Chlamydomonas reinhardtii RIB72 protein (CHLRE_02g091700v5)

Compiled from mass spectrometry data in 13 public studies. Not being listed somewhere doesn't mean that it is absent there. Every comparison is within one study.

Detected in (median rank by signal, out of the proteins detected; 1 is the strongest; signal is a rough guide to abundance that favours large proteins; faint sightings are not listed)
• cultured cells | rank 980 of 2600 (11 studies, middle half 880 to 1300)

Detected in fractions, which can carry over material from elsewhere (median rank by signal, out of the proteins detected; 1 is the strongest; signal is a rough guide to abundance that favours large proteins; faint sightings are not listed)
• cilia | rank 9 of 1100 (1 study)
• cultured cells, cilia | rank 32 of 820 (1 study)

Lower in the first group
• very low CO2 (24 h) vs high CO2, in wild type [Chlamydomonas reinhardtii CC-4349 cells grown photoautotrophically]: 1.6-fold (n=6)